# Cryptococcus neoformans Dihydrolipoyl dehydrogenase (CNAG_07004)

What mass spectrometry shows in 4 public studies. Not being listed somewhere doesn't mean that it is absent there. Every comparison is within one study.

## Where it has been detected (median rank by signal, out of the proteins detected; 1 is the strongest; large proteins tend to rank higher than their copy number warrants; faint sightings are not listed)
cultured cells: rank 160 of 2700 (3 studies, 160 to 220)

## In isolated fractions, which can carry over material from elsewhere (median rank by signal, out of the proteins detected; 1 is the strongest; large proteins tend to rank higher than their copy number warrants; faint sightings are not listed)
cultured cells, cytoplasm: rank 75 of 820 (1 study)

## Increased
DMEM at 37°C and 5% CO2 vs YPD at 30°C, wild type, in Cryptococcus neoformans KN99 cells: 1.6× (n=4)